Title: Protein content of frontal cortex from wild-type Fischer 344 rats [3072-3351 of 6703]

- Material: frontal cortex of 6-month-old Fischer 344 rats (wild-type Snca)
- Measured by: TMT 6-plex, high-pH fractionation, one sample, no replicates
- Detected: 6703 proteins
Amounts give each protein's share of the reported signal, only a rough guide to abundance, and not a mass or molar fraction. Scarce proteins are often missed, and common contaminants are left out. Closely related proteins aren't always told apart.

gene	description	share (ppm)
Ndel1	Nuclear distribution protein nudE-like 1	70
Cpt1a	Carnitine O-palmitoyltransferase 1, liver isoform	70
Tbcel	Tubulin-specific chaperone cofactor E-like protein	70
Rras	Ras-related protein R-Ras	70
Slc17a6	Vesicular glutamate transporter 2	70
Stag2	Cohesin subunit SA	70
Lpin2	phosphatidate phosphatase	70
Dhx57	RNA helicase	70
Gspt2	G1 to S phase transition 2	70
Mrpl16	Large ribosomal subunit protein uL16m	70
Kcnb1	Potassium voltage-gated channel subfamily B member 1	70
Tpmt	Thiopurine S-methyltransferase	70
Dvl3	Dishevelled segment polarity protein 3	70
Msra	Mitochondrial peptide methionine sulfoxide reductase	70
Dgkz	Diacylglycerol kinase zeta	70
Pcbp4		70
Sirt3	NAD-dependent protein deacetylase	70
Nemf	Ribosome quality control complex subunit NEMF	70
Atg3	Ubiquitin-like-conjugating enzyme ATG3	70
Rbmxrtl/Rbmxl1	RNA-binding motif protein, X chromosome retrogene-like	70
Nup54	Nuclear pore complex protein Nup54	69
Tfg	RCG52996, isoform CRA_a	69
Myo9a	Unconventional myosin-IXa	69
Trmu	Mitochondrial tRNA-specific 2-thiouridylase 1	69
Arhgef1	Rho guanine nucleotide exchange factor 1	69
Ptpmt1	Phosphatidylglycerophosphatase and protein-tyrosine phosphatase 1	69
Reep2	Receptor expression-enhancing protein	69
Dhx36	ATP-dependent DNA/RNA helicase DHX36	69
Snrnp70		69
Niban1	Protein Niban 1	69
Gpt2	alanine transaminase	69
Sez6l	Seizure 6-like protein	69
Entpd6	Ectonucleoside triphosphate diphosphohydrolase 6	69
Focad	Focadhesin	69
Ascc1	Activating signal cointegrator 1 complex subunit 1	69
Dnajb5	Heat shock cognate 40	69
Prkaa2	5'-AMP-activated protein kinase catalytic subunit alpha-2	69
Rpl38	Large ribosomal subunit protein eL38	69
LOC683884	Acyl carrier protein	69
Ccdc136	Coiled-coil domain containing 136	69
Cherp	Calcium homeostasis endoplasmic reticulum protein	68
Apoa1	Apolipoprotein A-I	68
Fastkd2	FAST kinase domain-containing protein 2, mitochondrial	68
Rab3ip	Rab-3A-interacting protein	68
Arf4	ADP-ribosylation factor 4	68
Castor2	Cytosolic arginine sensor for mTORC1 subunit 2	68
Cul7	Cullin-7	68
Mlip	Muscular LMNA-interacting protein	68
Plekhm2	Pleckstrin homology domain-containing family M member 2	68
Sat2		68
Ppm1k	Protein phosphatase Mn(2+)-dependent 1K	68
Wdr82	WD repeat-containing protein 82	68
Tmed9	Transmembrane emp24 domain-containing protein 9	68
Sec11c	Signal peptidase complex catalytic subunit SEC11C	68
Atl3	Atlastin-3	68
Ccar1	Cell division cycle and apoptosis regulator protein 1	68
Cds2	Phosphatidate cytidylyltransferase 2	68
Pten	Phosphatidylinositol 3,4,5-trisphosphate 3-phosphatase and dual-specificity protein phosphatase PTEN	68
Lgi3	Leucine-rich repeat LGI family, member 3	68
Unc5c	Netrin receptor UNC5C	68
Ubap2	Ubiquitin-associated protein 2	68
Abcc8	ATP-binding cassette sub-family C member 8	68
Ppip5k1	Inositol hexakisphosphate and diphosphoinositol-pentakisphosphate kinase 1	67
Inpp5k	Inositol polyphosphate-5-phosphatase K	67
Lrrc8d	Volume-regulated anion channel subunit LRRC8D	67
Tyro3	Tyrosine-protein kinase receptor TYRO3	67
Timm50	Mitochondrial import inner membrane translocase subunit TIM50	67
Gemin5	Gem-associated protein 5	67
Ap3s1	AP complex subunit sigma	67
Lactb	Serine beta-lactamase-like protein LACTB, mitochondrial	67
Clybl	Citramalyl-CoA lyase, mitochondrial	67
Nadk2	NAD kinase 2, mitochondrial	67
Ddhd1	DDHD domain containing 1	67
Cmip	C-Maf-inducing protein	67
Serpinc1	Antithrombin-III	67
L2hgdh	L-2-hydroxyglutarate dehydrogenase, mitochondrial	67
Dnajb11	DnaJ homolog subfamily B member 11	67
Vamp7	Vesicle-associated membrane protein 7	67
Shc3	SHC-transforming protein 3	67
Neto1	Neuropilin and tolloid-like protein 1	67
Nsg1	Neuronal vesicle trafficking-associated protein 1	67
Pik3ca	Phosphatidylinositol 4,5-bisphosphate 3-kinase catalytic subunit alpha isoform	67
Cnpy3	Protein canopy homolog 3	67
Crnkl1	Crooked neck-like protein 1	67
Fhl2	Four and a half LIM domains protein 2	67
Seh1l		67
Fryl	FRY like transcription coactivator	67
Cox6a1	Cytochrome c oxidase subunit 6A1, mitochondrial	67
Abcb6	ATP-binding cassette sub-family B member 6	67
Pnn	Pinin	67
Prkg1	cGMP-dependent protein kinase	67
Syt5	Synaptotagmin-5	67
Babam2	BRISC and BRCA1-A complex member 2	67
Ankrd34a	Ankyrin repeat domain-containing protein 34A	67
H2az1	Histone H2A.Z	66
Mycbp		66
Urgcp	Upregulator of cell proliferation	66
Btf3	Transcription factor BTF3	66
Uros	Uroporphyrinogen III synthase	66
Cc2d1b	Coiled-coil and C2 domain-containing protein 1B	66
Anp32b	Acidic leucine-rich nuclear phosphoprotein 32 family member B	66
Isca2	Iron-sulfur cluster assembly 2	66
Fsd1	Fibronectin type III and SPRY domain-containing protein 1	66
Ruvbl2	RuvB-like helicase	66
Eif2b5	Translation initiation factor eIF2B subunit epsilon	66
Eif3f	Eukaryotic translation initiation factor 3 subunit F	66
Setd3	Actin-histidine N-methyltransferase	66
Ccdc93	Coiled-coil domain-containing protein 93	66
Rbfox1	RNA binding protein fox-1 homolog	66
Sqor	Sulfide:quinone oxidoreductase, mitochondrial	66
Cfap20	Cilia and flagella associated protein 20	66
Coq6	Ubiquinone biosynthesis monooxygenase COQ6, mitochondrial	66
Bphl	Biphenyl hydrolase-like (Serine hydrolase)	66
Slc25a42	Mitochondrial coenzyme A transporter SLC25A42	66
Iqcb1	IQ motif containing B1	66
Taco1	Translational activator of cytochrome c oxidase 1	66
Rpl37	Large ribosomal subunit protein eL37	66
Clvs1	Clavesin-1	66
Hcn1	Potassium/sodium hyperpolarization-activated cyclic nucleotide-gated channel 1	66
Tmed8		66
Akap10	A-kinase anchoring protein 10	66
Psmd9	26S proteasome non-ATPase regulatory subunit 9	66
Ripor1	Rho family-interacting cell polarization regulator 1	66
Nanp	N-acylneuraminate-9-phosphatase	66
Hist3h2bb	Histone H2B	66
Commd7	COMM domain containing 7	66
Atg2a	Autophagy related 2A	66
Rab9b	small monomeric GTPase	66
Ctsz	Cathepsin Z	66
Fn3krp	protein-ribulosamine 3-kinase	66
Tubb2b	Tubulin beta-2B chain	66
Rnf214	Ring finger protein 214	65
Gmppb		65
Tusc2	Tumor suppressor 2, mitochondrial calcium regulator	65
Pbxip1	Pre-B-cell leukemia transcription factor-interacting protein 1	65
Ulk3	Serine/threonine-protein kinase ULK3	65
Arrb2	Beta-arrestin-2	65
Bub3	BUB3 mitotic checkpoint protein	65
Tub	Tubby protein homolog	65
Kcnh7	Voltage-gated inwardly rectifying potassium channel KCNH7	65
Ntrk3	NT-3 growth factor receptor	65
Cdc23	Cell division cycle protein 23 homolog	65
Grb10	Growth factor receptor-bound protein 10	65
Lhpp	Phospholysine phosphohistidine inorganic pyrophosphate phosphatase	65
Slc25a19	Mitochondrial thiamine pyrophosphate carrier	65
Anpep	Aminopeptidase N	65
Atg4c	Cysteine protease	65
Atcay	Caytaxin	65
Mark3	MAP/microtubule affinity-regulating kinase 3	65
Pla2g4e	Phospholipase A2	65
Gaa	Lysosomal alpha-glucosidase	65
Endod1	Endonuclease domain containing 1	65
Arl8a	ADP-ribosylation factor like GTPase 8A	65
Anapc1	Anaphase promoting complex subunit 1	64
Efnb2		64
Acad8	Acyl-CoA dehydrogenase family, member 8	64
Spryd4	SPRY domain-containing protein 4	64
Nup210	Nuclear pore membrane glycoprotein 210	64
Ube2i	SUMO-conjugating enzyme UBC9	64
Vkorc1l1	Vitamin K epoxide reductase complex subunit 1-like protein 1	64
Pcm1	Pericentriolar material 1	64
Nudt2	Bis(5'-nucleosyl)-tetraphosphatase [asymmetrical]	64
Tbc1d23	TBC1 domain family member 23	64
Ipo13	Importin-13	64
Wdr81	WD repeat-containing protein 81	64
Rpl37a	Large ribosomal subunit protein eL43	64
Phkg1	Phosphorylase b kinase gamma catalytic chain, skeletal muscle/heart isoform	64
Cd59	CD59 glycoprotein	64
Peak1	Inactive tyrosine-protein kinase PEAK1	64
Ppat	Amidophosphoribosyltransferase	64
Prkcz	Protein kinase C zeta type	64
Itm2b	Integral membrane protein 2B	64
Gas7	Growth arrest-specific protein 7	64
Sh2b1	SH2B adapter protein 1	64
Ssu72	RNA polymerase II subunit A C-terminal domain phosphatase SSU72	64
Vwa5a	von Willebrand factor A domain-containing protein 5A	64
Aspa	Aspartoacylase	64
Yme1l1	ATP-dependent zinc metalloprotease YME1L1	63
Selenom	Selenoprotein M	63
Trappc1	Trafficking protein particle complex subunit 1	63
Fyn	Tyrosine-protein kinase Fyn	63
Jph3	Junctophilin	63
Aacs	Acetoacetyl-CoA synthetase	63
Golga7b	Golgin A7 family, member B	63
Fam120c	Family with sequence similarity 120 member C	63
Foxk1	Forkhead box protein K1	63
Plppr4	Phospholipid phosphatase-related protein type 4	63
Kctd4	Potassium channel tetramerization domain containing 4	63
Ptprn2	Receptor-type tyrosine-protein phosphatase N2	63
Ccdc6	Coiled-coil domain containing 6	63
Thg1l	Probable tRNA(His) guanylyltransferase	63
Acot2/Acot1	Acyl-coenzyme A thioesterase 2, mitochondrial	63
Lnpep	Leucyl-cystinyl aminopeptidase	63
Acadsb	Short/branched chain specific acyl-CoA dehydrogenase, mitochondrial	63
Lactb2	Endoribonuclease LACTB2	63
Ppp6r3	Protein phosphatase 6, regulatory subunit 3	63
Rps14	Small ribosomal subunit protein uS11	63
Tnpo3	Transportin 3	63
Washc2	WASH complex subunit 2	63
Sdc3	Syndecan-3	63
Sub1	Activated RNA polymerase II transcriptional coactivator p15	63
Wbscr17	Polypeptide N-acetylgalactosaminyltransferase	63
Rmnd1	Required for meiotic nuclear division 1 homolog	62
Rab3b	Ras-related protein Rab-3B	62
Gga1	Golgi associated, gamma adaptin ear containing, ARF binding protein 1	62
Ctsf	Cathepsin F	62
Elfn1	Extracellular leucine-rich repeat and fibronectin type III domain containing 1	62
Cntnap4	Contactin associated protein family member 4	62
Kcna1	Potassium voltage-gated channel subfamily A member 1	62
Shoc2	Leucine-rich repeat protein SHOC-2	62
Tbr1	T-box brain transcription factor 1	62
Ilk	Scaffold protein ILK	62
Bcl2l13	Bcl2-like 13	62
Rab13	Ras-related protein Rab-13	62
Ddo	D-aspartate oxidase	62
Acp6	Acid phosphatase 6, lysophosphatidic	62
Gsdme	Gasdermin E	62
Crbn	Protein cereblon	62
Inf2	Inverted formin-2	62
Itgb2	Integrin beta	62
Bcat2	Branched-chain-amino-acid aminotransferase, mitochondrial	62
Lmbrd2	LMBR1 domain containing 2	62
Stat3	Signal transducer and activator of transcription 3	62
Cdc27	Cell division cycle protein 27 homolog	62
Slc9a6	Sodium/hydrogen exchanger 6	62
Mvp	Major vault protein	62
Chmp5	Charged multivesicular body protein 5	62
Paox		62
Arid1a	AT-rich interaction domain 1A	62
Rtn4ip1		62
C1ql3	Adiponectin j	62
Kcnc3	Voltage-gated potassium channel KCNC3	62
Swap70	Switching B-cell complex subunit SWAP70	61
Copg1	Coatomer subunit gamma-1	61
Kiaa0319l	KIAA0319 like	61
Rgl2		61
Nt5c3b	7-methylguanosine phosphate-specific 5'-nucleotidase	61
Crtac1	Cartilage acidic protein 1	61
Adssl1	Adenylosuccinate synthetase isozyme 1	61
Pum1	Pumilio homolog 1	61
Smpdl3b	Acid sphingomyelinase-like phosphodiesterase	61
Abca3	Phospholipid-transporting ATPase ABCA3	61
Ndufaf3	NADH dehydrogenase [ubiquinone] 1 alpha subcomplex assembly factor 3	61
Uchl3	Ubiquitin carboxyl-terminal hydrolase isozyme L3	61
Nek9	non-specific serine/threonine protein kinase	61
Ppp1cc	Serine/threonine-protein phosphatase PP1-gamma catalytic subunit	61
Cul9	Cullin-9	61
Abracl		61
Grik3	Glutamate receptor ionotropic, kainate 3	61
Sgsm2	Small G protein signaling modulator 2	61
Dnaaf10	Dynein axonemal assembly factor 10	61
Ubr3	E3 ubiquitin-protein ligase	61
Sorbs3	Vinexin alpha	61
Stx16	Syntaxin 16	61
Spats2	Spermatogenesis associated, serine-rich 2	61
Nrgn	Neurogranin	61
Ak2	Adenylate kinase 2, mitochondrial	61
Becn1	Beclin-1	61
C2cd4c		61
Gnpda1	Glucosamine-6-phosphate isomerase	61
Tmed4	Transmembrane p24 trafficking protein 4	60
Slc24a2	Sodium/potassium/calcium exchanger 2	60
Nacc1	Nucleus accumbens-associated protein 1	60
Cuta	Protein CutA	60
Nup153	Nuclear pore complex protein Nup153	60
Ube2r2	E2 ubiquitin-conjugating enzyme	60
Ttc8	Tetratricopeptide repeat protein 8	60
Sf3a1	Splicing factor 3A subunit 1	60
Tfip11	Tuftelin-interacting protein 11	60
Mrps34	SplA/ryanodine receptor domain and SOCS box containing 3	60
Heatr5b	HEAT repeat-containing protein 5B	60
Nid2	Nidogen-2	60
Ghitm	Growth hormone-inducible transmembrane protein	60
Fgfr2	Fibroblast growth factor receptor	60
Fkbp15	Peptidyl-prolyl cis-trans isomerase	60
Kctd8	Potassium channel tetramerization domain containing 8	60
Sephs1	Selenide, water dikinase 1	60
Plekha5	Pleckstrin homology domain containing A5	60
Arl15	ADP-ribosylation factor-like protein 15	60
Htra1	Serine protease HTRA1	60